## tbcd, Tubulin-specific chaperone D, Danio rerio

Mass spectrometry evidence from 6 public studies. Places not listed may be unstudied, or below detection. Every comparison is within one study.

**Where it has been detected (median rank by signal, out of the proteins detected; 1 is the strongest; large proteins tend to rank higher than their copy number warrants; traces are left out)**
sperm; rank 370 of 4700 (1 study)
larval trunk; rank 2300 of 5700 (1 study)
atrium; rank 2600 of 5300 (1 study)
ventricle; rank 2500 of 5000 (1 study)
embryo; rank 2800 of 5700 (2 studies, 1000 to 4500)
PAC2 cells; rank 3200 of 6400 (1 study)